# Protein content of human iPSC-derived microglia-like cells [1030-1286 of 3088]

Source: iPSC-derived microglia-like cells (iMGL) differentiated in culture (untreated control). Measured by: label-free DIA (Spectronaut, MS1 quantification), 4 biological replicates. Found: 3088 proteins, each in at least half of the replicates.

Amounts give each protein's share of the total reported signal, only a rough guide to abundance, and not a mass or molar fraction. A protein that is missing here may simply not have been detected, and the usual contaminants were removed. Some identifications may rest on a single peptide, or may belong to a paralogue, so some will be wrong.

1030. RPL32 Large ribosomal subunit protein eL32 — 150 ppm
1031. TNFAIP2 Tumor necrosis factor alpha-induced protein 2 — 150 ppm
1032. MICOS10 MICOS complex subunit MIC10 — 150 ppm
1033. UBE2J1 Ubiquitin-conjugating enzyme E2 J1 — 150 ppm
1034. DHCR24 Delta(24)-sterol reductase — 150 ppm
1035. IMPA1 Inositol monophosphatase 1 — 150 ppm
1036. FAM162A Protein FAM162A — 150 ppm
1037. NDUFA11 NADH dehydrogenase [ubiquinone] 1 alpha subcomplex subunit 11 — 150 ppm
1038. DHRS7 Dehydrogenase/reductase SDR family member 7 — 140 ppm
1039. DCTN2 Dynactin subunit 2 — 140 ppm
1040. PC Pyruvate carboxylase, mitochondrial — 140 ppm
1041. TMED4 Transmembrane emp24 domain-containing protein 4 — 140 ppm
1042. BIN2 Bridging integrator 2 — 140 ppm
1043. SDCBP Syntenin-1 — 140 ppm
1044. UGGT1 UDP-glucose:glycoprotein glucosyltransferase 1 — 140 ppm
1045. SRSF6 Serine/arginine-rich splicing factor 6 — 140 ppm
1046. CHORDC1 Cysteine and histidine-rich domain-containing protein 1 — 140 ppm
1047. TPD52L2 Tumor protein D54 — 140 ppm
1048. VAMP8 Vesicle-associated membrane protein 8 — 140 ppm
1049. FDXR NADPH:adrenodoxin oxidoreductase, mitochondrial — 140 ppm
1050. ARHGEF6 Rho guanine nucleotide exchange factor 6 — 140 ppm
1051. IFITM3 Interferon-induced transmembrane protein 3 — 140 ppm
1052. CD14 Monocyte differentiation antigen CD14 — 140 ppm
1053. NDUFA13 NADH dehydrogenase [ubiquinone] 1 alpha subcomplex subunit 13 — 140 ppm
1054. DCXR L-xylulose reductase — 140 ppm
1055. ANPEP Aminopeptidase N — 140 ppm
1056. PREP Prolyl endopeptidase — 140 ppm
1057. STOML2 Stomatin-like protein 2, mitochondrial — 140 ppm
1058. PITPNB Phosphatidylinositol transfer protein beta isoform — 140 ppm
1059. FRRS1 Ferric-chelate reductase 1 — 140 ppm
1060. POTEE POTE ankyrin domain family member E — 140 ppm
1061. GCA Grancalcin — 140 ppm
1062. ETF1 Eukaryotic peptide chain release factor subunit 1 — 140 ppm
1063. ELOB Elongin-B — 140 ppm
1064. NUDT2 Bis(5'-nucleosyl)-tetraphosphatase [asymmetrical] — 140 ppm
1065. HNRNPUL1 Heterogeneous nuclear ribonucleoprotein U-like protein 1 — 140 ppm
1066. XPNPEP1 Xaa-Pro aminopeptidase 1 — 140 ppm
1067. SLC2A6 Solute carrier family 2, facilitated glucose transporter member 6 — 140 ppm
1068. CLN5 Bis(monoacylglycero)phosphate synthase CLN5 — 140 ppm
1069. APOBR Apolipoprotein B receptor — 140 ppm
1070. EIF3K Eukaryotic translation initiation factor 3 subunit K — 140 ppm
1071. PPP1R7 Protein phosphatase 1 regulatory subunit 7 — 140 ppm
1072. DDX1 ATP-dependent RNA helicase DDX1 — 140 ppm
1073. CRYBB1 Beta-crystallin B1 — 140 ppm
1074. SWAP70 Switch-associated protein 70 — 140 ppm
1075. NPLOC4 Nuclear protein localization protein 4 homolog — 140 ppm
1076. ATAD3B ATPase family AAA domain-containing protein 3B — 140 ppm
1077. TMBIM1 Protein lifeguard 3 — 140 ppm
1078. DPM1 Dolichol-phosphate mannosyltransferase subunit 1 — 140 ppm
1079. ARHGAP25 Rho GTPase-activating protein 25 — 140 ppm
1080. AP1G1 AP-1 complex subunit gamma-1 — 140 ppm
1081. GMFB Glia maturation factor beta — 140 ppm
1082. GRHPR Glyoxylate reductase/hydroxypyruvate reductase — 140 ppm
1083. CD300A CMRF35-like molecule 8 — 140 ppm
1084. GNA13 Guanine nucleotide-binding protein subunit alpha-13 — 140 ppm
1085. TMBIM6 Bax inhibitor 1 — 140 ppm
1086. POR NADPH--cytochrome P450 reductase — 140 ppm
1087. NCK1 SH2/SH3 adapter protein NCK1 — 140 ppm
1088. UFL1 E3 UFM1-protein ligase 1 — 140 ppm
1089. BOLA2 BolA-like protein 2 — 130 ppm
1090. GLIPR2 Golgi-associated plant pathogenesis-related protein 1 — 130 ppm
1091. AGK Acylglycerol kinase, mitochondrial — 130 ppm
1092. CDC37 Hsp90 co-chaperone Cdc37 — 130 ppm
1093. EPS15L1 Epidermal growth factor receptor substrate 15-like 1 — 130 ppm
1094. NDUFA6 NADH dehydrogenase [ubiquinone] 1 alpha subcomplex subunit 6 — 130 ppm
1095. YIF1B Protein YIF1B — 130 ppm
1096. KARS1 Lysine--tRNA ligase — 130 ppm
1097. SPG21 Maspardin — 130 ppm
1098. KIF5B Kinesin-1 heavy chain — 130 ppm
1099. ITPR2 Inositol 1,4,5-trisphosphate-gated calcium channel ITPR2 — 130 ppm
1100. PGRMC1 Membrane-associated progesterone receptor component 1 — 130 ppm
1101. MYADM Myeloid-associated differentiation marker — 130 ppm
1102. PITHD1 PITH domain-containing protein 1 — 130 ppm
1103. IDH3A Isocitrate dehydrogenase [NAD] subunit alpha, mitochondrial — 130 ppm
1104. MLEC Malectin — 130 ppm
1105. RAB1B Ras-related protein Rab-1B — 130 ppm
1106. MAT2B Methionine adenosyltransferase 2 subunit beta — 130 ppm
1107. USP9X Ubiquitin carboxyl-terminal hydrolase 9X — 130 ppm
1108. SDHC Succinate dehydrogenase cytochrome b560 subunit, mitochondrial — 130 ppm
1109. QARS1 Glutamine--tRNA ligase — 130 ppm
1110. AP3B1 AP-3 complex subunit beta-1 — 130 ppm
1111. TM9SF3 Transmembrane 9 superfamily member 3 — 130 ppm
1112. SNX8 Sorting nexin-8 — 130 ppm
1113. MAN2B2 Epididymis-specific alpha-mannosidase — 130 ppm
1114. FLOT1 Flotillin-1 — 130 ppm
1115. GDI1 Rab GDP dissociation inhibitor alpha — 130 ppm
1116. VARS1 Valine--tRNA ligase — 130 ppm
1117. DOCK10 Dedicator of cytokinesis protein 10 — 130 ppm
1118. DNAJB11 DnaJ homolog subfamily B member 11 — 130 ppm
1119. NADSYN1 Glutamine-dependent NAD(+) synthetase — 130 ppm
1120. CASP3 Caspase-3 — 130 ppm
1121. PEA15 Astrocytic phosphoprotein PEA-15 — 130 ppm
1122. ATP6AP2 Renin receptor — 130 ppm
1123. RPL23 Large ribosomal subunit protein uL14 — 130 ppm
1124. GALK1 Galactokinase — 130 ppm
1125. HCCS Holocytochrome c-type synthase — 130 ppm
1126. HDGF Hepatoma-derived growth factor — 130 ppm
1127. ADPRS ADP-ribosylhydrolase ARH3 — 130 ppm
1128. OSGEP tRNA N6-adenosine threonylcarbamoyltransferase — 130 ppm
1129. EIF4A3 Eukaryotic initiation factor 4A-III — 130 ppm
1130. HAGH Hydroxyacylglutathione hydrolase, mitochondrial — 130 ppm
1131. NAIP Baculoviral IAP repeat-containing protein 1 — 130 ppm
1132. LSS Lanosterol synthase — 130 ppm
1133. NDUFB3 NADH dehydrogenase [ubiquinone] 1 beta subcomplex subunit 3 — 130 ppm
1134. UQCRB Cytochrome b-c1 complex subunit 7 — 130 ppm
1135. NSFL1C NSFL1 cofactor p47 — 130 ppm
1136. SMTN Smoothelin — 130 ppm
1137. CMAS N-acylneuraminate cytidylyltransferase — 130 ppm
1138. EVL Ena/VASP-like protein — 130 ppm
1139. TRAPPC3 Trafficking protein particle complex subunit 3 — 130 ppm
1140. SLC35A4 SLC35A4 upstream open reading frame protein — 130 ppm
1141. DENND10P1/DENND10 Putative DENN domain-containing protein 10 B — 130 ppm
1142. EPRS1 Bifunctional glutamate/proline--tRNA ligase — 120 ppm
1143. SNX18 Sorting nexin-18 — 120 ppm
1144. ITGAV Integrin alpha-V — 120 ppm
1145. CMPK2 UMP-CMP kinase 2, mitochondrial — 120 ppm
1146. PSMC6 26S proteasome regulatory subunit 10B — 120 ppm
1147. WNK1 Serine/threonine-protein kinase WNK1 — 120 ppm
1148. EIF3I Eukaryotic translation initiation factor 3 subunit I — 120 ppm
1149. HPCAL1 Hippocalcin-like protein 1 — 120 ppm
1150. RAD50 DNA repair protein RAD50 — 120 ppm
1151. HACD3 Very-long-chain (3R)-3-hydroxyacyl-CoA dehydratase 3 — 120 ppm
1152. DIAPH2 Protein diaphanous homolog 2 — 120 ppm
1153. SF3B3 Splicing factor 3B subunit 3 — 120 ppm
1154. ARMCX3 Armadillo repeat-containing X-linked protein 3 — 120 ppm
1155. ARRB2 Beta-arrestin-2 — 120 ppm
1156. DMXL2 DmX-like protein 2 — 120 ppm
1157. NDUFA10 NADH dehydrogenase [ubiquinone] 1 alpha subcomplex subunit 10, mitochondrial — 120 ppm
1158. PICALM Phosphatidylinositol-binding clathrin assembly protein — 120 ppm
1159. SKP1 S-phase kinase-associated protein 1 — 120 ppm
1160. TXNDC5 Thioredoxin domain-containing protein 5 — 120 ppm
1161. KYAT3 Kynurenine--oxoglutarate transaminase 3 — 120 ppm
1162. ELAVL1 ELAV-like protein 1 — 120 ppm
1163. SIPA1 Signal-induced proliferation-associated protein 1 — 120 ppm
1164. AMPD2 AMP deaminase 2 — 120 ppm
1165. NQO1 NAD(P)H dehydrogenase [quinone] 1 — 120 ppm
1166. IVD Isovaleryl-CoA dehydrogenase, mitochondrial — 120 ppm
1167. OPA1 Dynamin-like GTPase OPA1, mitochondrial — 120 ppm
1168. PEX11B Peroxisomal membrane protein 11B — 120 ppm
1169. PSMB8 Proteasome subunit beta type-8 — 120 ppm
1170. AP3D1 AP-3 complex subunit delta-1 — 120 ppm
1171. FKBP4 Peptidyl-prolyl cis-trans isomerase FKBP4 — 120 ppm
1172. MCCC2 Methylcrotonoyl-CoA carboxylase beta chain, mitochondrial — 120 ppm
1173. ALYREF THO complex subunit 4 — 120 ppm
1174. PTBP1 Polypyrimidine tract-binding protein 1 — 120 ppm
1175. SMIM20 Small integral membrane protein 20 — 120 ppm
1176. HDLBP Vigilin — 120 ppm
1177. PABPC4 Polyadenylate-binding protein 4 — 120 ppm
1178. ATP7A Copper-transporting ATPase 1 — 120 ppm
1179. DSP Desmoplakin — 120 ppm
1180. LPXN Leupaxin — 120 ppm
1181. ICAM1 Intercellular adhesion molecule 1 — 120 ppm
1182. FN3KRP Ketosamine-3-kinase — 120 ppm
1183. SACM1L Phosphatidylinositol-3-phosphatase SAC1 — 120 ppm
1184. NAGLU Alpha-N-acetylglucosaminidase — 120 ppm
1185. SH3GL1 Endophilin-A2 — 120 ppm
1186. RDH11 Retinol dehydrogenase 11 — 120 ppm
1187. HUWE1 E3 ubiquitin-protein ligase HUWE1 — 120 ppm
1188. PLCG2 1-phosphatidylinositol 4,5-bisphosphate phosphodiesterase gamma-2 — 120 ppm
1189. APOOL MICOS complex subunit MIC27 — 120 ppm
1190. PRPS1 Ribose-phosphate pyrophosphokinase 1 — 120 ppm
1191. NAP1L1 Nucleosome assembly protein 1-like 1 — 120 ppm
1192. DNAJC3 DnaJ homolog subfamily C member 3 — 120 ppm
1193. PLA2G15 Lysosomal phospholipase A and acyltransferase — 120 ppm
1194. STXBP3 Syntaxin-binding protein 3 — 120 ppm
1195. NUDC Nuclear migration protein nudC — 120 ppm
1196. CNRIP1 CB1 cannabinoid receptor-interacting protein 1 — 120 ppm
1197. HDAC6 Protein deacetylase HDAC6 — 120 ppm
1198. VPS11 Vacuolar protein sorting-associated protein 11 homolog — 120 ppm
1199. RMDN3 Regulator of microtubule dynamics protein 3 — 120 ppm
1200. OTC Ornithine transcarbamylase, mitochondrial — 120 ppm
1201. WASHC4 WASH complex subunit 4 — 120 ppm
1202. NDUFB9 NADH dehydrogenase [ubiquinone] 1 beta subcomplex subunit 9 — 120 ppm
1203. SOD1 Superoxide dismutase [Cu-Zn] — 120 ppm
1204. PDLIM5 PDZ and LIM domain protein 5 — 120 ppm
1205. CTNNA1 Catenin alpha-1 — 120 ppm
1206. ERAP1 Endoplasmic reticulum aminopeptidase 1 — 120 ppm
1207. EIF3B Eukaryotic translation initiation factor 3 subunit B — 120 ppm
1208. MT-ND2 NADH-ubiquinone oxidoreductase chain 2 — 120 ppm
1209. TXN2 Thioredoxin, mitochondrial — 120 ppm
1210. RAD23A UV excision repair protein RAD23 homolog A — 120 ppm
1211. PLOD3 Multifunctional procollagen lysine hydroxylase and glycosyltransferase LH3 — 120 ppm
1212. ADAP2 Arf-GAP with dual PH domain-containing protein 2 — 120 ppm
1213. RAB19 Ras-related protein Rab-19 — 110 ppm
1214. EIF2B2 Translation initiation factor eIF2B subunit beta — 110 ppm
1215. IPO7 Importin-7 — 110 ppm
1216. SASH3 SAM and SH3 domain-containing protein 3 — 110 ppm
1217. EFTUD2 116 kDa U5 small nuclear ribonucleoprotein component — 110 ppm
1218. MARS1 Methionine--tRNA ligase, cytoplasmic — 110 ppm
1219. TBCB Tubulin-folding cofactor B — 110 ppm
1220. ALDH16A1 Aldehyde dehydrogenase family 16 member A1 — 110 ppm
1221. DNAJA1 DnaJ homolog subfamily A member 1 — 110 ppm
1222. WDR91 WD repeat-containing protein 91 — 110 ppm
1223. CLINT1 Clathrin interactor 1 — 110 ppm
1224. ABCD1 ATP-binding cassette sub-family D member 1 — 110 ppm
1225. CARM1 Histone-arginine methyltransferase CARM1 — 110 ppm
1226. KDELR1/KDELR2 ER lumen protein-retaining receptor 1 — 110 ppm
1227. SNX9 Sorting nexin-9 — 110 ppm
1228. CPNE1 Copine-1 — 110 ppm
1229. M6PR Cation-dependent mannose-6-phosphate receptor — 110 ppm
1230. TMEM192 Transmembrane protein 192 — 110 ppm
1231. MMAB Corrinoid adenosyltransferase MMAB — 110 ppm
1232. RABGGTA Geranylgeranyl transferase type-2 subunit alpha — 110 ppm
1233. DOK3 Docking protein 3 — 110 ppm
1234. VPS35L VPS35 endosomal protein-sorting factor-like — 110 ppm
1235. DTYMK Thymidylate kinase — 110 ppm
1236. PITPNA Phosphatidylinositol transfer protein alpha isoform — 110 ppm
1237. IGBP1 Immunoglobulin-binding protein 1 — 110 ppm
1238. ARSA Arylsulfatase A — 110 ppm
1239. CAPN2 Calpain-2 catalytic subunit — 110 ppm
1240. NDUFA9 NADH dehydrogenase [ubiquinone] 1 alpha subcomplex subunit 9, mitochondrial — 110 ppm
1241. FCGR1A High affinity immunoglobulin gamma Fc receptor I — 110 ppm
1242. COX5A Cytochrome c oxidase subunit 5A, mitochondrial — 110 ppm
1243. TNFAIP8L2 Tumor necrosis factor alpha-induced protein 8-like protein 2 — 110 ppm
1244. ARHGEF1 Rho guanine nucleotide exchange factor 1 — 110 ppm
1245. DPP7 Dipeptidyl peptidase 2 — 110 ppm
1246. PSMD7 26S proteasome non-ATPase regulatory subunit 7 — 110 ppm
1247. PPP3CB/PPP3CA Serine/threonine-protein phosphatase 2B catalytic subunit beta isoform — 110 ppm
1248. RPS5 Small ribosomal subunit protein uS7 — 110 ppm
1249. UPP1 Uridine phosphorylase 1 — 110 ppm
1250. HS1BP3 HCLS1-binding protein 3 — 110 ppm
1251. CDIPT CDP-diacylglycerol--inositol 3-phosphatidyltransferase — 110 ppm
1252. XPO1 Exportin-1 — 110 ppm
1253. TNFAIP8 Tumor necrosis factor alpha-induced protein 8 — 110 ppm
1254. RALY RNA-binding protein Raly — 110 ppm
1255. NDUFB1 NADH dehydrogenase [ubiquinone] 1 beta subcomplex subunit 1 — 110 ppm
1256. ABHD14B Putative protein-lysine deacylase ABHD14B — 110 ppm
1257. LGMN Legumain — 110 ppm
1258. H6PD GDH/6PGL endoplasmic bifunctional protein — 110 ppm
1259. SNRPD2 Small nuclear ribonucleoprotein Sm D2 — 110 ppm
1260. CXorf38 Uncharacterized protein CXorf38 — 110 ppm
1261. OSTC Oligosaccharyltransferase complex subunit OSTC — 110 ppm
1262. COMMD2 COMM domain-containing protein 2 — 110 ppm
1263. WDR81 WD repeat-containing protein 81 — 110 ppm
1264. CNN2 Calponin-2 — 110 ppm
1265. ATP5F1E/ATP5F1EP2 ATP synthase F(1) complex subunit epsilon, mitochondrial — 110 ppm
1266. XRN2 5'-3' exoribonuclease 2 — 110 ppm
1267. PML Protein PML — 110 ppm
1268. NDUFB6 NADH dehydrogenase [ubiquinone] 1 beta subcomplex subunit 6 — 110 ppm
1269. ENTPD1 Ectonucleoside triphosphate diphosphohydrolase 1 — 110 ppm
1270. AP1S2 AP-1 complex subunit sigma-2 — 110 ppm
1271. BID BH3-interacting domain death agonist — 110 ppm
1272. SEC61A1 Protein transport protein Sec61 subunit alpha isoform 1 — 110 ppm
1273. BUB3 Mitotic checkpoint protein BUB3 — 110 ppm
1274. SRP9 Signal recognition particle 9 kDa protein — 110 ppm
1275. HMGCL Hydroxymethylglutaryl-CoA lyase, mitochondrial — 110 ppm
1276. TRAPPC10 Trafficking protein particle complex subunit 10 — 110 ppm
1277. TMEM205 Transmembrane protein 205 — 110 ppm
1278. SLC35F6 Solute carrier family 35 member F6 — 110 ppm
1279. SH3PXD2B SH3 and PX domain-containing protein 2B — 110 ppm
1280. FMNL2 Formin-like protein 2 — 110 ppm
1281. NDUFB7 NADH dehydrogenase [ubiquinone] 1 beta subcomplex subunit 7 — 110 ppm
1282. IFIT1 Antiviral innate immune response effector IFIT1 — 110 ppm
1283. MCCC1 Methylcrotonoyl-CoA carboxylase subunit alpha, mitochondrial — 110 ppm
1284. CARS1 Cysteine--tRNA ligase, cytoplasmic — 110 ppm
1285. SRRT Serrate RNA effector molecule homolog — 110 ppm
1286. LSM3 U6 snRNA-associated Sm-like protein LSm3 — 110 ppm